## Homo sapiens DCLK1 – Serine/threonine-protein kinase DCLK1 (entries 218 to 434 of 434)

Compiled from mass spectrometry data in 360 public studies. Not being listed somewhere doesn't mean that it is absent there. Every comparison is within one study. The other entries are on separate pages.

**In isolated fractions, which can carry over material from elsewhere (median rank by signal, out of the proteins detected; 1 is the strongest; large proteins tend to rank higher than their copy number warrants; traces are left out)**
* brain, sarkosyl-insoluble fraction — #280 of 2500 (1 study)
* spinal cord, synaptoneurosomes — #470 of 5500 (1 study)
* cerebral cortex, microvessels — #630 of 6100 (1 study)
* angular gyrus, Sarkosyl-soluble fraction — #520 of 4000 (1 study)
* hippocampus, lysis buffer extract — #590 of 4300 (1 study)
* hippocampus, RIPA buffer extract — #580 of 4200 (1 study)
* HAP1 cells, nucleus — #480 of 2400 (1 study)
* white matter, extracellular vesicles — #580 of 3500 (1 study)
* retina, RIPA buffer extract — #1200 of 4600 (1 study)
* neuroblastoma xenograft, plasma membrane — #1300 of 4200 (1 study)
* engineered vascular tissue, ECM-enriched extract (guanidine) — #1700 of 7800 (1 study)

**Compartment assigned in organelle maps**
* nucleus — HEK293 cells, SGBS adipocytes
* microtubule cytoskeleton — HEK293 cells
* cytosol, including cytoskeleton — MCF7 cells

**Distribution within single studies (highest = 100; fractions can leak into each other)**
* pleura cancer cell lines 100, autonomic ganglia cancer cell lines 99, skin cancer cell lines 63, central nervous system cancer cell lines 57, down to stomach cancer cell lines 18
* MCF7 cells 100, HCC70 cells 65, BT-549 cells 38, HCC1187 cells 36, down to SK-BR-3 cells 19
* MCF7 cells 100, HCC1143 cells 20, HCC1419 cells 19, SUM149PT cells 17, down to T47D cells 8
* BT-549 cells 100, MDA-MB-453 cells 85, MDA-MB-231 cells 69, HCC1599 cells 66, down to HCC1937 cells 28
* cortical neurons 100, neural progenitor cells 4, induced pluripotent stem cells 1
* hepatic stellate cells 100, liver sinusoidal endothelial cells 23
* embryonic stem cells 100, embryoid bodies 78, foreskin fibroblasts 57
* embryonic stem cells 100, embryoid bodies 41, foreskin fibroblasts 40
* G-361 cells 100, SK-MEL-3 cells 79, SK-MEL-1 cells 22, RPMI-7951 cells 9, down to SH-4 cells 4
* TT cells 100, KYSE-270 cells 3
* SK-N-AS cells 100, HEK293T cells 18, CAL-33 cells 17
* stromal vascular fraction 100, white adipose tissue 22, adipocytes 14
* NBL-S cells 100, NLF cells 61, SH-SY5Y cells 46
* GIN28 cells 100, GIN31 cells 37, astrocytes 19, GIN8 cells 7
* GIN28 cells membranes 100, GIN31 cells membranes 47, astrocytes membranes 28, GIN8 cells membranes 19

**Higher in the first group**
* doxycycline-induced EWSR1-FLI1 knockdown vs untreated, in human A673 Ewing sarcoma cells with doxycycline-inducible EWSR1-FLI1 shRNA: 2.5-fold (n=3)
* osteogenic induction for 14 days vs growth medium (day 0), mock control cells, in human ASC/TERT1 adipose-derived mesenchymal stem cells carrying an empty vector: quantified only in mock day 14 (n=3)
* BT-549 triple-negative breast cancer cells vs non-tumorigenic MCF-10A cells, in human BT-549 breast cancer cells vs human MCF-10A breast epithelial cells: 12-fold (n=9)
* day 43 vs day 0 of differentiation, in human cerebral organoids derived from stem cells: 1.5-fold (n=4)
* day 70 vs day 0 of differentiation, in human cerebral organoids derived from stem cells: 2.4-fold (n=4)
* day 120 vs day 0 of differentiation, in human cerebral organoids derived from stem cells: 2.7-fold (n=4)
* doxycycline-induced EWSR1-FLI1 knockdown vs untreated, in human CHLA-10 Ewing sarcoma cells with doxycycline-inducible EWSR1-FLI1 shRNA: 1.9-fold (n=3)
* neurons vs neural progenitor cells, in cortical neurons differentiated from human induced pluripotent stem cells vs neural progenitor cells differentiated from human induced pluripotent stem cells: 23-fold (n=6)
* cortical organoids (IDMA medium) vs undifferentiated iPSCs, in 10-week cortical organoids differentiated from human induced pluripotent stem cells vs human induced pluripotent stem cells (UCLiOO017-A-1 line): 49-fold (n=3)
* cortical organoids (BrainPhys medium) vs undifferentiated iPSCs, in 10-week cortical organoids differentiated from human induced pluripotent stem cells vs human induced pluripotent stem cells (UCLiOO017-A-1 line): 33-fold (n=3)
* LIN28B siRNA vs non-targeting control siRNA, in human Daoy medulloblastoma cells: 1.6-fold (n=3)
* conversion into adipocyte-like cells vs non-converted fibroblasts, in normal human dermal fibroblasts cultured in vitro: 2.9-fold (n=6)
* 14 days of differentiation (PBS) vs undifferentiated, in human neural stem cells differentiated in culture for 14 days vs human neural stem cells in culture: 2.8-fold (n=3)
* 30 days of differentiation vs undifferentiated stem cells, in human neocortex-derived neuroepithelial stem cell cultures: 5.7-fold (n=3)
* 60 days of differentiation vs undifferentiated stem cells, in human neocortex-derived neuroepithelial stem cell cultures: 8.8-fold (n=3)
* 90 days of differentiation vs undifferentiated stem cells, in human neocortex-derived neuroepithelial stem cell cultures: 12-fold (n=3)
* 120 days of differentiation vs undifferentiated stem cells, in human neocortex-derived neuroepithelial stem cell cultures: 8.4-fold (n=2)
* doxycycline-induced EWSR1-FLI1 knockdown vs untreated, in human EW-22 Ewing sarcoma cells with doxycycline-inducible EWSR1-FLI1 shRNA: 1.6-fold (n=3)
* doxycycline-induced EWSR1-FLI1 knockdown vs untreated, in human EW-7 Ewing sarcoma cells with doxycycline-inducible EWSR1-FLI1 shRNA: 2.3-fold (n=3)
* IFNγ vs untreated, in human HAP1 wild-type cells: 1.5-fold (n=3)
* NDUFS6 knockout vs wild type, in human HEK293T cells: 1.6-fold (n=3)
* Ngn2-induced neurons (18 days) vs hiPSCs, in human hiPSC-derived Ngn2-induced neurons vs human hiPSCs: 41-fold (n=2)
* day 8 vs day 0 of neuronal differentiation, in H9 human embryonic stem cells differentiating into induced neurons by NGN2 induction: 1.4-fold (n=2)
* day 10 vs day 0 of neuronal differentiation, in H9 human embryonic stem cells differentiating into induced neurons by NGN2 induction: 2.1-fold (n=2)
* day 12 vs day 0 of neuronal differentiation, in H9 human embryonic stem cells differentiating into induced neurons by NGN2 induction: 2.8-fold (n=2)
* 9 days of differentiation vs undifferentiated iPSCs, in human iPSC-derived NGN2-induced glial-free excitatory neurons (igNeurons) differentiated from iPSCs: 61-fold (n=3)
* day 40 neurons vs undifferentiated iPSCs, in human iPSC-derived NGN2-induced glial-free excitatory neurons (igNeurons) differentiated from iPSCs: 76-fold (n=3)
* day 7 of neuronal induction vs undifferentiated iPSCs, in human iPSC-derived cells carrying doxycycline-inducible NGN2, cultured feeder-free: 37-fold (n=3)
* day 14 of neuronal induction vs undifferentiated iPSCs, in human iPSC-derived cells carrying doxycycline-inducible NGN2, cultured feeder-free: 56-fold (n=3)
* day 60 vs day 5 of maturation, cTnC D65A mutant, in human iPSC-derived cardiomyocytes: 11-fold (n=3)
* day 3 of neuronal differentiation vs undifferentiated iPSCs, in human KOLF2.1J iPSCs differentiated into neurons in culture: 5-fold (n=5)
* day 7 of neuronal differentiation vs undifferentiated iPSCs, in human KOLF2.1J iPSCs differentiated into neurons in culture: 53-fold (n=5)
* day 10 of neuronal differentiation vs undifferentiated iPSCs, in human KOLF2.1J iPSCs differentiated into neurons in culture: 110-fold (n=5)
* day 14 of neuronal differentiation vs undifferentiated iPSCs, in human KOLF2.1J iPSCs differentiated into neurons in culture: 130-fold (n=5); this study has 2 more such comparisons
* day 5 vs day 3 of doxycycline-induced NGN3 differentiation, in human NGN3-inducible iPSC-derived neurons (NGN3m line) differentiated in culture: quantified only in Day 5 (n=3)
* differentiation day 1 (24 h) vs proliferating myoblasts (day -1), in immortalized human KM155C25 skeletal muscle satellite cells: 2.5-fold (n=3)
* differentiation day 2 (48 h) vs proliferating myoblasts (day -1), in immortalized human KM155C25 skeletal muscle satellite cells: 4.5-fold (n=3)
* differentiation day 3 (72 h) vs proliferating myoblasts (day -1), in immortalized human KM155C25 skeletal muscle satellite cells: 6.2-fold (n=3)
* differentiation day 4 (96 h) vs proliferating myoblasts (day -1), in immortalized human KM155C25 skeletal muscle satellite cells: 11-fold (n=3)
* day 15 of differentiation vs day 0, wild type, in human LUHMES cells differentiated towards neurons in culture: quantified only in WT day 15 (n=3)
* large cell neuroendocrine carcinoma vs adenocarcinoma, in early-stage non-small cell lung cancer tumours: 1.7-fold (n=10)
* long-term estrogen-deprived (LTED) vs parental, both serum-starved and unstimulated, in human MCF7 breast cancer cells: 2.5-fold (n=3)
* long-term estrogen-deprived (LTED) cells in their own estrogen-free medium vs parental cells in normal medium, in human MCF7 breast cancer cells: 7.3-fold (n=3)
* long-term estrogen deprivation vs parental regular medium, in human MCF7 breast cancer cells: 8.8-fold (n=3)
* PMA (96 h) vs untreated, in human MO3.13 oligodendroglial cell line: quantified only in PMA 96 h (n=3)
* PMA vs untreated, in human MO3.13 oligodendroglial cell line: 24-fold (n=3)
* differentiation time point 10 vs time point 1, in human iPSC-derived patterned motor neurons: 7.6-fold (n=2)
* IGF1 supplementation vs none, day 3 of differentiation, in primary human myotubes differentiated in culture from skeletal muscle myoblasts in serum-free medium: 2.3-fold (n=4)
* IGF1 supplementation vs none, day 5 of differentiation, in primary human myotubes differentiated in culture from skeletal muscle myoblasts in serum-free medium: 2.1-fold (n=4)
* IGF1 supplementation vs none, day 7 of differentiation, in primary human myotubes differentiated in culture from skeletal muscle myoblasts in serum-free medium: 1.7-fold (n=4)
* IGF1 supplementation vs none, day 8 of differentiation, in primary human myotubes differentiated in culture from skeletal muscle myoblasts in serum-free medium: 1.7-fold (n=4); this study has 4 more such comparisons
* neural progenitor cells vs pluripotent stem cells, in neural progenitor cells differentiated from human induced pluripotent stem cells vs human induced pluripotent stem cells: 4.9-fold (n=6)
* doxycycline-induced CDS2 knockout vs DMSO vehicle, in human OMM2.5 uveal melanoma cells expressing Cas9 with a doxycycline-inducible CDS2 sgRNA: 1.4-fold (n=3)
* doxycycline-induced EWSR1-FLI1 knockdown vs untreated, in human RD-ES Ewing sarcoma cells with doxycycline-inducible EWSR1-FLI1 shRNA: 1.8-fold (n=3)
* day 3 vs day 0 of neuronal induction, 2D culture, in human ReNcell neural stem cells differentiated into neurons: 2.9-fold (n=2)
* day 8 vs day 0 of neuronal induction, 2D culture, in human ReNcell neural stem cells differentiated into neurons: 5.6-fold (n=2)
* day 18 vs day 0 of neuronal induction, 2D culture, in human ReNcell neural stem cells differentiated into neurons: 7-fold (n=2)
* day 3 vs day 0 of neuronal induction, 3D culture, in human ReNcell neural stem cells differentiated into neurons: 2.3-fold (n=2); this study has 2 more such comparisons
* retinoic acid (7 days) vs vehicle, in human SH-SY5Y neuroblastoma cells: 2.8-fold (n=3)
* differentiated vs undifferentiated, wild type, in human SH-SY5Y neuroblastoma cells: 3.5-fold (n=3)
* heterozygous USP7 knockout vs wild type, undifferentiated, in human SH-SY5Y neuroblastoma cells: 3-fold (n=3)
* FT671 vs DMSO, undifferentiated, in human SH-SY5Y neuroblastoma cells: 7.7-fold (n=3)
* retinoic acid then retinoic acid plus TPA in 10% FBS for 6 days vs undifferentiated, in human SH-SY5Y neuroblastoma cells: 2.3-fold (n=3)
* retinoic acid then retinoic acid plus TPA in 3% FBS for 6 days vs undifferentiated, in human SH-SY5Y neuroblastoma cells: 2-fold (n=3)
* differentiation for 10 days vs undifferentiated, wild type, in human SH-SY5Y neuroblastoma cells: 7.1-fold (n=3)
* day 90 vs day 60, in intact dorsal forebrain-enriched telencephalic organoids grown from human H9 embryonic stem cells: 1.8-fold (n=3)
* temozolomide for 3 days vs untreated, in human U251 glioblastoma cells under continuous temozolomide treatment: 2.3-fold (n=5)
* temozolomide for 6 days vs untreated, in human U251 glioblastoma cells under continuous temozolomide treatment: 1.6-fold (n=5)
* temozolomide for 10 days vs untreated, in human U251 glioblastoma cells under continuous temozolomide treatment: 1.8-fold (n=5)
* temozolomide for 13 days vs untreated, in human U251 glioblastoma cells under continuous temozolomide treatment: 2.1-fold (n=5)
* temozolomide for 21 days vs untreated, in human U251 glioblastoma cells under continuous temozolomide treatment: 3.2-fold (n=5)
* Nutlin-3a (24 h) vs DMSO, in parental cells, in human U2OS osteosarcoma cells: 1.9-fold (n=10)

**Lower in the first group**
* adrenocortical tumour vs normal adrenal tissue, in adrenal gland tissue from children: 2.3-fold (n=32)
* 5 µM sodium arsenite (24 h) vs untreated, in human BEAS-2B bronchial epithelial cells: 1.6-fold (n=9)
* triple-negative breast tumor vs matched adjacent non-tumor tissue, in surgically resected breast tissue from patients with triple-negative breast cancer: 1.7-fold (n=9)
* doxycycline-induced EWSR1-ERG knockdown vs untreated, in human CHLA-25 Ewing sarcoma cells with doxycycline-inducible EWSR1-ERG shRNA: 3.4-fold (n=3)
* rosiglitazone vs solvent control, in adipocytes differentiated in culture from stromal vascular fraction cells of human subcutaneous adipose tissue: 2.7-fold (n=7)
* embryoid body differentiation vs undifferentiated stem cells, in embryoid bodies differentiated from human H9 embryonic stem cells vs human H9 embryonic stem cells: 1.3-fold (n=3)
* embryoid body differentiation vs undifferentiated stem cells, in embryoid bodies differentiated from human HS980 embryonic stem cells vs human HS980 embryonic stem cells: 2.4-fold (n=3)
* invasive carcinoma vs FOXJ1-negative epithelium, in laser-microdissected epithelial cells from human fallopian tube lesions and high-grade serous carcinoma: 1.9-fold (n=6)
* USP18 knockout vs wild type, both treated with IFN, in human HAP1 cells: 3.3-fold (n=3)
* IFNα2a vs untreated, in USP18 knockout, in human HAP1 cells: 2.1-fold (n=3)
* gefitinib-resistant HCC827/GR vs parental HCC827, in human HCC827 lung adenocarcinoma cells: quantified only in HCC827 parental (n=3)
* MFN2-FLAG re-expression vs MFN2 knockout, in human HEK293 cells: 1.5-fold (n=5)
* hypoxia (1% O2, 1 week) vs normoxia (21% O2), in human HEK293 wild-type cells: 1.5-fold (n=3)
* chronic heat stress 39 °C for 1 day vs 37 °C, wild type, in human HEK293T cells: 2-fold (n=3)
* chronic heat stress 39 °C for 4 days vs 37 °C, Hsp90α knockout, in human HEK293T cells: 1.7-fold (n=3)
* ATP5PD knockout vs wild type, in human HEK293T cells: 1.6-fold (n=3)
* induced hepatocytes vs iPSCs, both control, in induced hepatocytes differentiated from human iPSCs in culture vs human induced pluripotent stem cells: quantified only in iPSC control (n=5)
* day 1 vs day 0 of neuronal differentiation, in H9 human embryonic stem cells differentiating into induced neurons by NGN2 induction: 1.9-fold (n=2)
* day 2 vs day 0 of neuronal differentiation, in H9 human embryonic stem cells differentiating into induced neurons by NGN2 induction: 4.3-fold (n=2)
* day 4 vs day 0 of neuronal differentiation, in H9 human embryonic stem cells differentiating into induced neurons by NGN2 induction: 2.3-fold (n=2)
* day 6 vs day 0 of neuronal differentiation, in H9 human embryonic stem cells differentiating into induced neurons by NGN2 induction: 1.3-fold (n=2)
* iPSC 201B7 vs parental dermal fibroblasts, in human induced pluripotent stem cells 201B7 vs human dermal fibroblasts HDF1388 in culture: 3.2-fold (n=3)
* day 3 vs day 0 of doxycycline-induced NGN3 differentiation, in human NGN3-inducible iPSC-derived neurons (NGN3m line) differentiated in culture: quantified only in Day 0 (n=3)
* day 7 of differentiation vs day 0 iPSCs, in human Ff-I01 iPSCs differentiated into hepatocyte-like cells in 2D culture: 2.2-fold (n=3)
* day 9 of differentiation vs day 0 iPSCs, in human Ff-I01 iPSCs differentiated into hepatocyte-like cells in 2D culture: 2.3-fold (n=3)
* day 11 of differentiation vs day 0 iPSCs, in human Ff-I01 iPSCs differentiated into hepatocyte-like cells in 2D culture: 3.6-fold (n=3)
* day 13 of differentiation vs day 0 iPSCs, in human Ff-I01 iPSCs differentiated into hepatocyte-like cells in 2D culture: 5.4-fold (n=3); this study has 2 more such comparisons
* chronic BRAF-inhibitor resistant vs parental, both DMSO-treated, in human K029A melanoma cells: 26-fold (n=3)
* tamoxifen-resistant (TAMR) vs parental, both serum-starved and unstimulated, in human MCF7 breast cancer cells: 3-fold (n=3)
* tamoxifen-resistant (TAMR) cells with 4-hydroxytamoxifen vs parental cells in normal medium, in human MCF7 breast cancer cells: 2.5-fold (n=3)
* WEHI-092 (6 h) vs DMSO, in human MDA-MB-231 breast cancer cells: 1.8-fold (n=5)
* IFN-γ (48 h) vs no IFN-γ, both with PTP4A1 siRNA, in human NCI-H1944 lung adenocarcinoma cells: 1.5-fold (n=3)
* day 120 vs day 40 in hSYN1::dTomato+ neurons, in hSYN1::dTomato-positive cells FACS-sorted from telencephalic organoids grown from human H9 dual reporter stem cells: 1.5-fold (n=3)
* day 59 duct-like organoids vs day 13 pancreatic progenitors, in pancreatic cells differentiated in vitro from human embryonic stem cell line HUES8: 1.8-fold (n=3)
* doxycycline-induced EWSR1-FLI1 knockdown vs untreated, in human RH-1 Ewing sarcoma cells with doxycycline-inducible EWSR1-FLI1 shRNA: 2.7-fold (n=3)
* rosiglitazone vs DMSO (8 days), in in vitro differentiated human SGBS adipocytes: 2-fold (n=3)
* 10 µM TBBPS vs DMSO (8 days), in in vitro differentiated human SGBS adipocytes: 1.8-fold (n=4)
* 10 µM TCBPS vs DMSO (8 days), in in vitro differentiated human SGBS adipocytes: 1.7-fold (n=4)
* 7 days after wounding vs 1 day after wounding, in full-thickness skin biopsies from leg wounds of healthy older adults: 1.6-fold (n=14)
* SW620 vs SW480 cells, in human SW620 colorectal adenocarcinoma cells vs human SW480 colorectal adenocarcinoma cells: 2-fold (n=3)
* 2% DMSO vs N2B27 medium without DMSO, in human naive pluripotent stem cells differentiated in 2D culture toward trophectoderm: 2.9-fold
* 10 µM L41 (72 h) vs untreated, in human U251 glioblastoma cells: 1.7-fold (n=3)
* 10 µM ALGERNON (72 h) vs untreated, in human U251 glioblastoma cells: 1.9-fold (n=3)

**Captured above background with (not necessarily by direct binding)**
* LNA phosphorothioate SSO pull-down vs beads alone, in streptavidin bead pull-downs from lysates of differentiated human KM571 muscle cells: 5-fold (n=3)
* 2'MOE phosphorothioate SSO pull-down vs beads alone, in streptavidin bead pull-downs from lysates of differentiated human KM571 muscle cells: 3.3-fold (n=3)
* tcDNA phosphorothioate SSO pull-down vs beads alone, in streptavidin bead pull-downs from lysates of differentiated human KM571 muscle cells: 6.1-fold (n=3)
* tcDNA TSB-C1 pull-down vs beads alone, in streptavidin bead pull-downs from lysates of differentiated human KM571 muscle cells: 6.9-fold (n=3)
* tcDNA TSB-T3 pull-down vs beads alone, in streptavidin bead pull-downs from lysates of differentiated human KM571 muscle cells: 6.3-fold (n=3)
* K57A-Rlig1 pull-down vs bead control, unstressed cells, in pull-downs with recombinant K57A-Rlig1 from lysates of human HEK293 Rlig1-knockout cells vs pull-downs with beads alone from lysates of human HEK293 Rlig1-knockout cells: quantified only in K57A-Rlig1 (n=3)
* K57A-Rlig1 pull-down vs bead control, menadione-treated cells, in pull-downs with recombinant K57A-Rlig1 from lysates of human HEK293 Rlig1-knockout cells vs pull-downs with beads alone from lysates of human HEK293 Rlig1-knockout cells: quantified only in K57A-Rlig1 (n=3)
* 3D spheres enriched for cancer stem cells vs adherent 2D culture, in primary high-grade serous ovarian cancer cells derived from patient ascites and cultured ex vivo: 3.8-fold (n=10)

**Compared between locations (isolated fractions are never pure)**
* primary adipocytes vs stromal vascular fraction, in Homo sapiens: 7.3-fold lower (n=7)
* density fraction 4 (endo-lysosomal-enriched EVs) vs fraction 1 (plasma membrane-enriched EVs), in extracellular vesicles isolated by density gradient from postmortem brain tissue of individuals with Alzheimer's disease: 2-fold higher (n=8)
* density fraction 8 vs fraction 1, in extracellular vesicles isolated by density gradient from postmortem brain tissue of individuals with Alzheimer's disease: 2-fold higher (n=5)
* isolated cerebral vessels vs bulk cortical tissue, in cortical brain tissue of healthy adult humans: 7.9-fold lower (n=4)
* DCX-YFP high vs DCX-YFP negative cells, time point 1, in FACS-sorted cells from human cerebral organoids carrying a DCX-YFP reporter: 3.4-fold higher (n=3)
* DCX-YFP positive vs negative cells, time point 2, in FACS-sorted cells from human cerebral organoids carrying a DCX-YFP reporter: 7.5-fold higher (n=3)
* cortical plate vs ventricular zone, in microdissected layers of human developing neocortex: 4.8-fold higher (n=4, technical repeats)
* fibroblastic foci vs IPF alveoli, in laser-capture microdissected formalin-fixed lung tissue from humans: 4.3-fold lower (n=12)
* foreskin fibroblasts vs H9 embryonic stem cells, in Homo sapiens: 1.8-fold lower (n=3)
* foreskin fibroblasts vs HS980 embryonic stem cells, in Homo sapiens: 2.5-fold lower (n=3)
* nuclear fraction vs cytoplasmic fraction, in Homo sapiens HEK293F cells: 4-fold lower (n=4)
* hepatic stellate cells vs hepatocytes, in Homo sapiens: quantified only in Stellate cells (n=3)
* neurites vs somata, wild-type ZNF804A, in Homo sapiens iPSC-derived cortical neurons: 2-fold higher (n=5)
* KURAMOCHI vs CAOV3 cells, in Homo sapiens: 2.7-fold lower (n=6)
* hSYN1::dTomato+ neurons vs SOX2::EGFP+ progenitors at day 40, in Homo sapiens: 3-fold higher (n=3)
* hSYN1::dTomato+ neurons vs SOX2::EGFP+ progenitors at day 60, in Homo sapiens: 1.6-fold higher (n=3)
* hSYN1::dTomato+ neurons vs SOX2::EGFP+ progenitors at day 90, in Homo sapiens: 1.4-fold higher (n=3)
* fibroblast-like synoviocytes vs mesenchymal stromal cells, in Homo sapiens: 3.8-fold higher (n=5)
* whole adipose tissue vs stromal vascular fraction, in Homo sapiens: 4.5-fold lower (n=7)

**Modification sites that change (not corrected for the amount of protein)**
* K232 acetylation (O15075): HDAC3 knockout with catalytically inactive HDAC3 vs wild type, in human HAP1 cells: 1.7-fold lower (n=3)
* K280 acetylation (O15075): HDAC3 knockout with catalytically inactive HDAC3 vs wild type, in human HAP1 cells: 1.8-fold lower (n=3)
* K54 acetylation (O15075): HDAC3 knockout with catalytically inactive HDAC3 vs wild type, in human HAP1 cells: 1.8-fold lower (n=3)
* S151 phosphorylation (O15075): 10% serum (10 min) vs untreated, in human cardiac myocytes (HCM) in culture: 2.3-fold lower (n=4)
* S172 phosphorylation (O15075): MRTX1257 (24 h) vs DMSO, in human NCI-H358 lung cancer cells: 1.3-fold higher (n=4)
* S172 phosphorylation (O15075): 8 days vs 0 min of differentiation, in human pluripotent stem cells differentiating into cerebral organoids: 2.8-fold higher (n=4)
* S2 phosphorylation (O15075): long-term estrogen-deprived (LTED) vs parental, both serum-starved and unstimulated, in human MCF7 breast cancer cells: 9.8-fold higher (n=3)
* S2 phosphorylation (O15075): long-term estrogen-deprived (LTED) cells in their own estrogen-free medium vs parental cells in normal medium, in human MCF7 breast cancer cells: 8-fold higher (n=3)
* S298 phosphorylation (O15075): 8 days vs 0 min of differentiation, in human pluripotent stem cells differentiating into cerebral organoids: 3.9-fold higher (n=4)
* S307 phosphorylation (O15075): MRTX1257 (24 h) vs DMSO, in human NCI-H358 lung cancer cells: 2-fold higher (n=4)
* S307 phosphorylation (O15075): 8 days vs 0 min of differentiation, in human pluripotent stem cells differentiating into cerebral organoids: 3.3-fold higher (n=4)
* S307 phosphorylation (O15075): 10 µM ALGERNON (72 h) vs untreated, in human U251 glioblastoma cells: 1.6-fold lower (n=4)
* S310 phosphorylation (O15075): 8 days vs 0 min of differentiation, in human pluripotent stem cells differentiating into cerebral organoids: 2.6-fold higher (n=4)
* S32 phosphorylation (O15075): tamoxifen-resistant (TAMR) vs parental, both serum-starved and unstimulated, in human MCF7 breast cancer cells: 15-fold lower (n=3)
* S32 phosphorylation (O15075): 10 µM ALGERNON (72 h) vs untreated, in human U251 glioblastoma cells: 2.7-fold lower (n=4)
* S32 phosphorylation (O15075): DYRK1A knockdown (doxycycline 72 h) vs same cells without doxycycline, in human U251 glioblastoma cells carrying doxycycline-inducible shRNA: 2.5-fold lower (n=4)
* S32 phosphorylation (O15075): DYRK1A shRNA vs scramble control, both with doxycycline for 72 h, in human U251 glioblastoma cells carrying doxycycline-inducible shRNA: 2.5-fold lower (n=4)
* S330 phosphorylation (O15075): CT45 siRNA vs control siRNA, untreated, in human 59M ovarian cancer cells: 3.6-fold higher (n=4)
* S330 phosphorylation (O15075): CT45 siRNA vs control siRNA, carboplatin, in human 59M ovarian cancer cells: 3.2-fold higher (n=4)
* S330 and/or T336 and/or S337 phosphorylation (O15075): differentiated adipocytes (solvent) vs preadipocytes, in differentiated human SGBS adipocytes at day 12 vs human SGBS preadipocytes: quantified only in solvent (n=4)
* S332 phosphorylation (O15075): CT45 siRNA vs control siRNA, untreated, in human 59M ovarian cancer cells: 2.5-fold higher (n=4)
* S332 phosphorylation (O15075): CT45 siRNA vs control siRNA, carboplatin, in human 59M ovarian cancer cells: 2-fold higher (n=4)
* S332 phosphorylation (O15075): 10% serum (10 min) vs untreated, in human cardiac myocytes (HCM) in culture: 2.2-fold lower (n=4)
* S332 phosphorylation (O15075): 10 µM ALGERNON (72 h) vs untreated, in human U251 glioblastoma cells: 2.7-fold lower (n=4)
* S337 phosphorylation (O15075): MRTX1257 (24 h) vs DMSO, in human NCI-H358 lung cancer cells: 1.7-fold higher (n=4)
* S337 phosphorylation (O15075): MRTX1257 (72 h) vs DMSO, in human NCI-H358 lung cancer cells: 1.6-fold higher (n=4)
* S337 phosphorylation (O15075): 1 day vs 0 min of differentiation, in human pluripotent stem cells differentiating into cerebral organoids: 1.6-fold lower (n=4)
* S337 phosphorylation (O15075): 4 days vs 0 min of differentiation, in human pluripotent stem cells differentiating into cerebral organoids: 2.5-fold lower (n=4)
* S337 phosphorylation (O15075): 8 days vs 0 min of differentiation, in human pluripotent stem cells differentiating into cerebral organoids: 1.5-fold lower (n=4)
* S337 phosphorylation (O15075): 10 µM ALGERNON (72 h) vs untreated, in human U251 glioblastoma cells: 1.9-fold lower (n=4)
* S352 phosphorylation (O15075): CT45 siRNA vs control siRNA, untreated, in human 59M ovarian cancer cells: 1.7-fold higher (n=4)
* S352 phosphorylation (O15075): MRTX1257 (72 h) vs DMSO, in human NCI-H358 lung cancer cells: 1.8-fold higher (n=4)
* S352 phosphorylation (O15075): long-term estrogen-deprived (LTED) vs parental, both serum-starved and unstimulated, in human MCF7 breast cancer cells: 12-fold higher (n=3)
* S352 phosphorylation (O15075): 10 µM L41 (72 h) vs untreated, in human U251 glioblastoma cells: 1.7-fold lower (n=4)
* S352 phosphorylation (O15075): 10 µM ALGERNON (72 h) vs untreated, in human U251 glioblastoma cells: 1.8-fold lower (n=4)
* S353 phosphorylation (O15075): MRTX1257 (24 h) vs DMSO, in human NCI-H358 lung cancer cells: 1.4-fold higher (n=4)
* S353 phosphorylation (O15075): MRTX1257 (72 h) vs DMSO, in human NCI-H358 lung cancer cells: 1.8-fold higher (n=4)
* S353 phosphorylation (O15075): 1 day vs 0 min of differentiation, in human pluripotent stem cells differentiating into cerebral organoids: 1.3-fold lower (n=4)
* S353 phosphorylation (O15075): 4 days vs 0 min of differentiation, in human pluripotent stem cells differentiating into cerebral organoids: 1.4-fold lower (n=4)
* S355 phosphorylation (O15075): CT45 siRNA vs control siRNA, carboplatin, in human 59M ovarian cancer cells: 2.3-fold higher (n=4)
* S358 phosphorylation (O15075): CT45 siRNA vs control siRNA, untreated, in human 59M ovarian cancer cells: 2.4-fold higher (n=4)
* S36 phosphorylation (O15075): 10 µM ALGERNON (72 h) vs untreated, in human U251 glioblastoma cells: 2.4-fold lower (n=4)
* S36 phosphorylation (O15075): DYRK1A knockdown (doxycycline 72 h) vs same cells without doxycycline, in human U251 glioblastoma cells carrying doxycycline-inducible shRNA: 2.6-fold lower (n=4)
* S36 phosphorylation (O15075): DYRK1A shRNA vs scramble control, both with doxycycline for 72 h, in human U251 glioblastoma cells carrying doxycycline-inducible shRNA: 2.6-fold lower (n=4)
* S77 phosphorylation (O15075): 10% serum (10 min) vs untreated, in human cardiac myocytes (HCM) in culture: 2.8-fold lower (n=4)
* T34 phosphorylation (O15075): 10% serum (10 min) vs untreated, in human cardiac myocytes (HCM) in culture: 98-fold higher (n=4)